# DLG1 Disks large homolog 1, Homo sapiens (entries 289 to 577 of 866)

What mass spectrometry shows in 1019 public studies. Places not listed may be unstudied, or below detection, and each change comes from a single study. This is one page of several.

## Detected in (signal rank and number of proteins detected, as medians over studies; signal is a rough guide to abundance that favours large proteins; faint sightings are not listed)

  MIA PaCa-2 cells | no. 2100 of 6100 (9 studies, middle half 1700 to 2200)
  BEAS-2B cells | no. 1900 of 5200 (2 studies, 1700 to 2100)
  SK-HEP-1 cells | no. 1600 of 3600 (1 study)
  cortical organoids | no. 2000 of 5400 (2 studies, 1900 to 2000)
  esophageal epithelium | no. 1300 of 2500 (1 study)
  VL-17A cells | no. 2100 of 6100 (1 study)
  fibroblasts (Homo sapiens with Murine respirovirus) | no. 2300 of 7300 (1 study)
  3D bone model | no. 1500 of 3300 (1 study)
  skin fibroblasts | no. 1700 of 4100 (7 studies, 1400 to 2700)
  breast tumor | no. 1800 of 4600 (5 studies, 1700 to 3000)
  breast cell lines | no. 1300 of 2300 (1 study)
  thyroid gland | no. 1700 of 4100 (2 studies, 1600 to 1900)
  BLM cells | no. 2400 of 7700 (1 study)
  AsPC-1 cells | no. 2200 of 6700 (1 study)
  ovarian tumor | no. 2300 of 7300 (3 studies, 1500 to 3000)
  luminal progenitor cells | no. 2100 of 5800 (1 study)
  mitral valve | no. 1500 of 3000 (1 study)
  HEK293 cells | no. 2300 of 6900 (33 studies, middle half 1800 to 2700)
  kidney organoids | no. 1700 of 3800 (2 studies)
  high-grade glioma | no. 1800 of 4600 (1 study)
  SCaBER cells | no. 2000 of 5400 (1 study)
  Huh1 cells | no. 2100 of 5900 (2 studies, 1700 to 2500)
  bone marrow mesenchymal stem cells | no. 2000 of 5500 (2 studies, 930 to 3200)
  HFFF-TERT fibroblasts (Homo sapiens with Human betaherpesvirus 5) | no. 2300 of 7000 (2 studies, 1400 to 3200)
  air-liquid interface bronchial epithelial cultures (Homo sapiens with Rhinovirus C) | no. 1200 of 1900 (1 study)
  neural progenitor cells | no. 2400 of 7300 (3 studies, 380 to 2600)
  epithelium overlying fibroblastic foci | no. 1400 of 2500 (1 study)
  cultured cancer cells | no. 2500 of 8300 (1 study)
  dermal fibroblasts | no. 2000 of 5300 (8 studies, middle half 1800 to 2400)
  pancreatic ductal adenocarcinoma xenograft (Homo sapiens with Mus musculus) | no. 1500 of 2800 (1 study)
  OPM-2 cells | no. 2500 of 8100 (1 study)
  MCF10A cells | no. 2200 of 6000 (8 studies, middle half 1900 to 2400)
  gingival crevicular fluid (Homo sapiens with microbial community) | no. 1400 of 2500 (1 study)
  paraganglioma | no. 1600 of 3500 (1 study)
  platelets | no. 1700 of 3500 (3 studies, 1400 to 2400)
  mesangial cells | no. 2300 of 6800 (1 study)
  HT-29 cells | no. 2600 of 8300 (4 studies, 1100 to 3700)
  lung tumor | no. 2300 of 6600 (3 studies, 1600 to 4100)
  SW480 and SW620 cells | no. 1700 of 3700 (1 study)
  sensorimotor cortex | no. 1600 of 3200 (1 study)
  gingival fibroblasts (Homo sapiens with Human alphaherpesvirus 1) | no. 2000 of 5200 (1 study)
  DLD-1 cells | no. 1800 of 4200 (8 studies, middle half 1500 to 2000)
  HFF-1 cells | no. 2400 of 7200 (2 studies, 2000 to 2800)
  middle temporal gyrus | no. 1600 of 3200 (1 study)
  CHLA-266 cells | no. 1500 of 2700 (1 study)
  KGN cells | no. 1800 of 4100 (3 studies, 1500 to 2000)
  cardiac fibroblasts | no. 1800 of 3900 (1 study)
  SK-N-SH cells (Homo sapiens with Severe acute respiratory syndrome coronavirus 2) | no. 2000 of 4600 (1 study)
  MCF7-TR cells | no. 1600 of 3100 (1 study)
  naive T cells | no. 2100 of 5400 (1 study)
  Expi293F cells | no. 1700 of 3400 (1 study)
  pancreatic duct-like organoids | no. 2100 of 5200 (2 studies, 1900 to 2300)
  NIH:OVCAR-3 cells | no. 2000 of 4900 (1 study)
  hepatic progenitor cells | no. 1700 of 3400 (1 study)
  MKN cells | no. 1400 of 2200 (1 study)
  osteosarcoma cells | no. 2500 of 7100 (1 study)
  EA.hy926 cells | no. 2600 of 7900 (2 studies, 2200 to 3000)
  iPSC-derived neuronal cells | no. 2600 of 7600 (1 study)
  metastatic tumor | no. 1300 of 2100 (1 study)
  colon | no. 1900 of 4400 (6 studies, 940 to 2300)
  22Rv1 cells | no. 2100 of 5100 (7 studies, 1500 to 2900)
  Huh7 cells (Homo sapiens with MERS coronavirus) | no. 2500 of 6900 (1 study)
  RKO cells | no. 2400 of 6500 (6 studies, 1800 to 2900)
  colon mucosa | no. 1800 of 3700 (4 studies, 1500 to 2000)
  liver endothelial cells | no. 2700 of 8400 (1 study)
  giant cell tumor of bone cells | no. 2500 of 7000 (1 study)
  LP-1 cells | no. 2700 of 8100 (1 study)
  stem cell-derived cerebral organoids | no. 2200 of 5600 (1 study)
  liver | no. 2100 of 4800 (17 studies, middle half 1700 to 2500)
  AMO-1 cells | no. 1900 of 3900 (2 studies, 1400 to 2300)
  olfactory bulb | no. 1600 of 3000 (2 studies, 1300 to 1900)
  differentiated neurons | no. 1700 of 3200 (1 study)
  CFPAC-1 cells | no. 1400 of 2300 (1 study)
  retina | no. 1900 of 4100 (2 studies, 1300 to 2500)
  N/TERT keratinocytes | no. 2100 of 4700 (1 study)
  NLF cells | no. 1800 of 3600 (1 study)
  LS174T cells | no. 2100 of 4700 (2 studies, 1900 to 2300)
  K029A cells | no. 2500 of 6600 (1 study)
  iPSC-derived midbrain dopaminergic neurons | no. 2500 of 6800 (2 studies, 1200 to 3800)
  SK-N-BE(2) cells | no. 2500 of 6600 (2 studies, 2400 to 2600)
  PC-3 and PC-3M cells | no. 1600 of 2600 (1 study)
  KM12L4a cells | no. 2300 of 5600 (1 study)
  NCI-H23 cells | no. 2400 of 6100 (2 studies)
  A549-hACE2 cells (Homo sapiens with Severe acute respiratory syndrome coronavirus 2) | no. 2500 of 6700 (1 study)
  blood | no. 1800 of 3400 (1 study)
  aortic valve | no. 1900 of 3800 (1 study)
  RPE1 cells | no. 1900 of 3800 (4 studies, 1400 to 2100)
  skeletal muscle | no. 2100 of 4700 (3 studies, 58 to 3200)
  hTERT-BJ-5ta fibroblasts | no. 1500 of 2300 (1 study)
  amniotic fluid cells | no. 1600 of 2700 (1 study)
  A549-hACE2 cells | no. 2500 of 6700 (1 study)
  skin | no. 2000 of 4100 (6 studies, 1300 to 2800)
  neural stem cells | no. 2800 of 8400 (2 studies, 1600 to 4000)
  HFFF2 cells (Homo sapiens with Human betaherpesvirus 5) | no. 2600 of 6800 (1 study)
  ABC-1 cells | no. 1800 of 3300 (1 study)
  BT40 cells | no. 2100 of 4600 (1 study)
  dentate gyrus | no. 2200 of 4900 (1 study)
  HSMM-C3 cells | no. 2000 of 4100 (1 study)
  blood outgrowth endothelial cells | no. 2900 of 8300 (1 study)
  MNT-1 cells | no. 2400 of 5800 (2 studies, 2000 to 2800)
  HT-1080 cells | no. 2100 of 4600 (4 studies, 1900 to 3200)
  medulla oblongata | no. 1700 of 2900 (1 study)
  primary hepatocytes | no. 2300 of 5400 (2 studies, 2200 to 2400)
  SW48 cells | no. 1800 of 3400 (1 study)
  keratinocytes | no. 2000 of 4100 (4 studies, 1200 to 2500)
  iPSC-derived podocytes | no. 1900 of 3400 (1 study)
  hepatocytes | no. 2000 of 4100 (7 studies, 1500 to 2700)
  colorectal tumor | no. 2300 of 5100 (4 studies, 2100 to 4100)
  colorectal adenoma | no. 2300 of 5200 (2 studies, 1700 to 2900)
  skin tumor | no. 2600 of 6500 (1 study)
  MOLT-4 cells | no. 2500 of 6100 (1 study)
  A673 cells | no. 2500 of 5900 (2 studies, 2200 to 2700)
  BT-474 cells | no. 2400 of 5800 (4 studies, 990 to 2900)
  T-REx-293 cells | no. 2700 of 7100 (2 studies, 2000 to 3400)
  RD cells | no. 2800 of 7700 (2 studies, 2600 to 3100)
  induced pluripotent stem cells | no. 2800 of 7800 (12 studies, middle half 1900 to 3200)
  adrenal gland | no. 2600 of 6300 (3 studies, 1400 to 3000)
  iPSC-derived cardioids | no. 2200 of 4600 (1 study)
  LGG275 astrocytoma cells | no. 2400 of 5300 (1 study)
  AC16 cells (Homo sapiens with Severe acute respiratory syndrome coronavirus 2) | no. 2100 of 4400 (1 study)
  brown adipocytes | no. 1800 of 3100 (1 study)
  MDA-MB-231-LM2 cells | no. 2400 of 5600 (1 study)
  liver spheroids | no. 2500 of 5900 (1 study)
  BxPC-3 cells | no. 1900 of 3400 (2 studies)
  HCT-15 cells | no. 2500 of 5900 (2 studies, 1800 to 3200)
  AC16 cells | no. 2600 of 6500 (2 studies, 2200 to 3100)
  HFF-1 cells (Homo sapiens with Human betaherpesvirus 5) | no. 2300 of 5100 (1 study)
  subcutaneous adipose tissue | no. 2300 of 4800 (2 studies, 1900 to 2600)
  PC-3 cells | no. 2400 of 5200 (9 studies, middle half 1900 to 2900)
  cardiac endothelial cells | no. 3000 of 8400 (1 study)
  patient-derived glioblastoma cells | no. 2100 of 4100 (1 study)
  adrenal medulla | no. 1600 of 2400 (1 study)
  right atrium | no. 2400 of 5200 (2 studies, 2000 to 2800)
  neuroepithelial stem cells | no. 1900 of 3200 (1 study)
  peripheral blood mononuclear cells | no. 2600 of 6300 (3 studies, 1800 to 3400)
  UMRC-2 cells | no. 1600 of 2400 (1 study)
  PNT1A cells | no. 2400 of 5300 (1 study)
  fibroblasts (Homo sapiens with human cytomegalovirus) | no. 2700 of 6600 (1 study)
  memory T cells | no. 2500 of 5500 (1 study)
  aortic smooth muscle cells | no. 2400 of 5300 (1 study)
  myotubes | no. 2300 of 4800 (1 study)
  cardiac microtissue | no. 1900 of 3300 (1 study)
  HPAF-II cells | no. 1700 of 2700 (3 studies, 950 to 1900)
  HFFF-TERT fibroblasts | no. 2800 of 6900 (2 studies, 1900 to 3700)
  hematopoietic stem cells | no. 2000 of 3500 (1 study)
  pancreatic stellate cells | no. 2200 of 4200 (1 study)
  lung endothelial cells | no. 3100 of 8500 (1 study)
  iPSC-derived cortical neurons | no. 2500 of 5500 (2 studies, 1800 to 3100)
  C-28/I2 cells | no. 2100 of 3800 (1 study)
  induced neurons | no. 2900 of 7600 (3 studies, 2300 to 3500)
  OE33 cells | no. 2500 of 5500 (1 study)
  H226 cells | no. 1900 of 3100 (1 study)
  HPNE cells | no. 2400 of 4900 (1 study)
  bile duct | no. 2300 of 4600 (1 study)
  SCC-25 cells | no. 1900 of 3300 (1 study)
  DKFZ-BT66 cells | no. 2600 of 5700 (1 study)
  fibroblastic foci | no. 1800 of 2700 (1 study)
  kidney endothelial cells | no. 3100 of 8500 (1 study)
  osteoblasts | no. 2900 of 7100 (1 study)
  LPS141 cells | no. 2800 of 6600 (1 study)
  interventricular septum | no. 2500 of 5400 (1 study)
  A549-ACE2 cells (Homo sapiens with Severe acute respiratory syndrome coronavirus 2) | no. 2600 of 5700 (3 studies, 2000 to 3400)
  cardiac organoids | no. 2500 of 5200 (2 studies, 2200 to 2700)
  AGS cells | no. 2500 of 5300 (3 studies, 2400 to 2800)
  head and neck squamous cell carcinoma tumor | no. 3300 of 9200 (1 study)
  anterior lens capsule | no. 2500 of 5500 (1 study)
  pancreatic cancer cells | no. 2700 of 6300 (3 studies, 910 to 2800)
  HEK293T cells | no. 2700 of 6000 (32 studies, middle half 2200 to 3100)
  A549 cells | no. 2800 of 6500 (24 studies, middle half 2000 to 3100)
  exocrine pancreas parenchyma | no. 2600 of 5900 (1 study)
  left ventricle | no. 2700 of 6200 (3 studies, 2700 to 3100)
  HUVEC | no. 3200 of 8500 (3 studies, 3200 to 3500)
  NCI-H1650 cells | no. 2000 of 3300 (1 study)
  jejunal enterocytes | no. 2700 of 6200 (1 study)
  coronary artery endothelial cells | no. 2200 of 3900 (2 studies, 2100 to 2300)
  A549-ACE2 cells | no. 2600 of 5700 (3 studies, 2000 to 3600)
  H1299 cells | no. 3000 of 7500 (2 studies, 1900 to 4200)
  cholangiocytes | no. 3000 of 7500 (1 study)
  diffuse intrinsic pontine glioma cells | no. 2000 of 3300 (1 study)
  OCI-AML3 cells | no. 2500 of 5100 (2 studies, 1800 to 3200)
  SUM159PT cells | no. 2600 of 5600 (5 studies, 2300 to 3500)
  ovarian carcinoma | no. 2400 of 4400 (1 study)
  brain endothelial cells | no. 3300 of 8500 (1 study)
  colon submucosa/wall | no. 1900 of 3000 (1 study)
  HFF-1 cells (Homo sapiens with Monkeypox virus) | no. 2000 of 3000 (1 study)
  pancreatic stroma | no. 2600 of 5300 (1 study)
  olfactory neuroepithelial cells | no. 1900 of 2900 (1 study)
  prostate tumor orthograft (Homo sapiens with Mus musculus) | no. 1800 of 2700 (1 study)
  aortic endothelial cells | no. 3300 of 8600 (1 study)
  Ramos cells | no. 2700 of 5500 (4 studies, 2300 to 2700)
  HFFF-TERT fibroblasts (Homo sapiens with Vaccinia virus) | no. 3000 of 6900 (2 studies, 2000 to 4000)
  BE(2)-C cells | no. 3100 of 7400 (1 study)
  SK-N-BE(2) cells (Homo sapiens with Human alphaherpesvirus 3) | no. 2700 of 5600 (1 study)
  NCI-H838 cells | no. 2000 of 3100 (1 study)
  tear fluid | no. 2000 of 3200 (2 studies, 2000 to 2100)
  lung | no. 2800 of 5800 (5 studies, 1800 to 2900)
  endothelial colony forming cells | no. 3300 of 8300 (1 study)
  stem cell-derived cardiomyocyte aggregates | no. 2300 of 4000 (1 study)
  A549 cells (Homo sapiens with Influenza A virus) | no. 3400 of 8600 (3 studies, 1900 to 3600)
  HD-MB03 cells | no. 2400 of 4300 (2 studies, 2000 to 2800)
  Ewing sarcoma xenograft tumors (Homo sapiens with Mus musculus) | no. 2700 of 5600 (1 study)
  HEK293T cells (Homo sapiens with Severe acute respiratory syndrome coronavirus 2) | no. 2700 of 5200 (1 study)
  BJ-5ta cells | no. 3000 of 6400 (1 study)
  MM.1S cells | no. 2800 of 5600 (8 studies, middle half 1800 to 3100)
  SK-N-SH cells | no. 2100 of 3300 (1 study)
  blood platelets | no. 2200 of 3700 (2 studies, 2200 to 2300)
  teratoma | no. 2200 of 3400 (1 study)
  Jurkat cells | no. 3100 of 6800 (11 studies, middle half 2700 to 3600)
  jejunal mucosa | no. 3000 of 6400 (1 study)
  C3A cells | no. 2200 of 3400 (1 study)
  PeTa cells | no. 2300 of 3700 (1 study)
  SK-N-SH cells (Homo sapiens with West Nile virus) | no. 2100 of 3200 (1 study)
  HGEK-16 gingival keratinocytes (Homo sapiens with Aggregatibacter aphrophilus with Aggregatibacter actinomycetemcomitans) | no. 2200 of 3300 (1 study)
  jejunal enteroids | no. 3100 of 6700 (1 study)
  stratum corneum | no. 2200 of 3500 (1 study)
  SET-2 cells | no. 2900 of 5900 (1 study)
  A549 cells (Homo sapiens with Influenza B virus) | no. 2800 of 5300 (1 study)
  medulloblastoma tumor | no. 3500 of 8300 (1 study)
  OE19 cells | no. 2200 of 3200 (1 study)
  MO3.13 cells | no. 2100 of 3200 (1 study)
  KG-1a cells | no. 3000 of 6000 (1 study)
  brain microvascular endothelial cells | no. 3100 of 6500 (2 studies, 3000 to 3200)
  WM239A cells | no. 3300 of 7200 (1 study)
  HGEK-16 gingival keratinocytes | no. 2100 of 3100 (1 study)
  thoracic aorta | no. 3200 of 6800 (1 study)
  mesenchymal stem cells | no. 3300 of 7200 (2 studies, 2400 to 4200)
  myocardium | no. 3000 of 6000 (1 study)
  iPSC-derived neurons | no. 3400 of 7500 (4 studies, 2300 to 4200)
  H9 embryonic stem cells | no. 2600 of 4600 (1 study)
  SEM cells | no. 3500 of 8100 (1 study)
  liver metastasis | no. 3300 of 7000 (1 study)
  Panc-1 cells | no. 3100 of 6600 (5 studies, 2000 to 3600)
  SK-N-SH cells (Homo sapiens with Japanese encephalitis virus) | no. 2200 of 3200 (1 study)
  temporal artery | no. 2500 of 4200 (1 study)
  left atrium | no. 2800 of 5300 (1 study)
  pluripotent stem cells | no. 2900 of 5600 (1 study)
  NBL-S cells | no. 2400 of 3900 (1 study)
  T2 cells | no. 2700 of 4700 (1 study)
  HEL cells | no. 2900 of 5500 (1 study)
  hepatocyte spheroids | no. 2200 of 3200 (3 studies, 2000 to 2500)
  Flp-In 293 cells | no. 3500 of 7700 (1 study)
  OVCAR-8 cells | no. 3100 of 6000 (1 study)
  dermal lymphatic endothelial cells | no. 2700 of 4600 (1 study)
  Purkinje cells | no. 2300 of 3400 (1 study)
  lung microvascular endothelial cells | no. 2700 of 4600 (1 study)
  OCI-AML2 cells | no. 3100 of 6100 (1 study)
  breast | no. 3300 of 6600 (2 studies, 2500 to 4000)
  UM-UC-3 cells | no. 2900 of 5200 (1 study)
  Ewing sarcoma cells | no. 3400 of 7300 (1 study)
  iPSC-derived endothelial cells | no. 3300 of 6700 (1 study)
  testis | no. 3100 of 5700 (1 study)
  A549 cells (Homo sapiens with Simian adenovirus Y25 with Severe acute respiratory syndrome coronavirus 2) | no. 3200 of 6400 (1 study)
  MM6 cells | no. 3100 of 5900 (1 study)
  medulloblastoma | no. 3600 of 7700 (2 studies, 3400 to 3700)
  SKM-1 cells | no. 3100 of 6000 (1 study)
  SD-1 cells | no. 3100 of 5700 (1 study)
  colon cancer cells | no. 3200 of 6100 (1 study)
  143B cells | no. 2800 of 4500 (1 study)
  MKL-1 cells (Homo sapiens with Merkel cell polyomavirus) | no. 2600 of 3900 (1 study)
  U-937 cells | no. 3300 of 6400 (3 studies, 1900 to 3900)
  K562 cells | no. 3500 of 7400 (12 studies, middle half 2900 to 3900)
  occipital artery | no. 2700 of 4200 (1 study)
  oral squamous cell carcinoma | no. 2800 of 4600 (1 study)
  blood neutrophils | no. 2900 of 5000 (1 study)
  Mono-Mac-6 cells | no. 3200 of 6000 (1 study)
  DKFZ-BT40 cells | no. 3100 of 5600 (1 study)
  PL-21 cells | no. 3100 of 5700 (1 study)
  RPMI-8226 cells | no. 3300 of 6200 (2 studies, 3200 to 3300)
  lymphoma cell lines | no. 4000 of 9100 (1 study)
  HEK293A cells | no. 2800 of 4400 (1 study)
  JeKo-1 cells | no. 3100 of 5500 (1 study)
  heart | no. 2700 of 4200 (3 studies, 1900 to 2800)
  UT-7 cells | no. 3200 of 5900 (1 study)
  MDA-MB-415 cells | no. 2700 of 4000 (1 study)
  RS4;11 cells | no. 3200 of 5800 (1 study)
  451Lu cells | no. 2700 of 4000 (1 study)
  HEK293 Flp-In cells | no. 3900 of 8400 (1 study)
  WaGa cells (Homo sapiens with Merkel cell polyomavirus) | no. 2700 of 4000 (1 study)
  RH36 cells | no. 2800 of 4300 (1 study)
  HEL92.1.7 cells | no. 3300 of 5800 (1 study)
  iPSC-derived cardiomyocyte differentiation culture | no. 2900 of 4400 (1 study)
  Kasumi-1 cells | no. 3100 of 5000 (2 studies, 2600 to 3600)
  A375 cells | no. 3500 of 6500 (8 studies, middle half 2700 to 3800)
  brain organoids (Homo sapiens with Oropouche virus) | no. 3200 of 5200 (1 study)
  SIG-M5 cells | no. 3300 of 5800 (1 study)
  rectal cancer | no. 2800 of 4000 (1 study)
  HMy2.C1R cells | no. 3900 of 7700 (1 study)
  trophectoderm-like cells | no. 4100 of 8600 (1 study)
  A549 cells (Homo sapiens with Human adenovirus C serotype 5) | no. 3300 of 5600 (1 study)